**CLXN, Calaxin in Homo sapiens**

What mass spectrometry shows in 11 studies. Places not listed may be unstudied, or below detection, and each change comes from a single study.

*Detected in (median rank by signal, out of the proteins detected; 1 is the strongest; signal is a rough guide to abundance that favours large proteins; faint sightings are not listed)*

• sperm	#600 of 4000 (7 studies, 340 to 3300)
• nasal epithelium ALI culture (Homo sapiens with Severe acute respiratory syndrome coronavirus 2)	#2100 of 4300 (1 study)
• small airway	#1600 of 2600 (1 study)
• nasal epithelium ALI culture	#2100 of 4300 (1 study)
• bronchoalveolar lavage fluid	#2800 of 4600 (1 study)

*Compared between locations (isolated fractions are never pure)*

• FOXJ1-positive vs FOXJ1-negative epithelium, in laser-microdissected epithelial cells from human fallopian tube lesions and high-grade serous carcinoma: 3.8× higher (n=25)